ras-related protein Rab-7a isoform X1 (XP_020925095.1), Sus scrofa

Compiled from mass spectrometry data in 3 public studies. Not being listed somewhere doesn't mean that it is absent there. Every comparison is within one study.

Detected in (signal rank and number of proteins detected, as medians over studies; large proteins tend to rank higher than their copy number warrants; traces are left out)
muscle satellite cells	rank 550 of 2700 (1 study)
skeletal muscle (thigh)	rank 600 of 1700 (1 study)
skeletal muscle (upper arm)	rank 680 of 1600 (1 study)
heart	rank 710 of 1700 (1 study)
skeletal muscle	rank 690 of 1400 (1 study)